glyA – Serine hydroxymethyltransferase in Campylobacter jejuni [P24531]

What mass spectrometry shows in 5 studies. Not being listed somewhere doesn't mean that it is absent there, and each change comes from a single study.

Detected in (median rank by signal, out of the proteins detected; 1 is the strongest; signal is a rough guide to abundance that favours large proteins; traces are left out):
- cultured cells; rank 56 of 1100 (3 studies, 15 to 120)
- cultured cells (Campylobacter jejuni with Lactococcus lactis); rank 78 of 170 (1 study)

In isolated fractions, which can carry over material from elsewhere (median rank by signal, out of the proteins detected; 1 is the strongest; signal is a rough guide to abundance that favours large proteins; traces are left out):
- cultured cells, periplasm; rank 65 of 330 (1 study)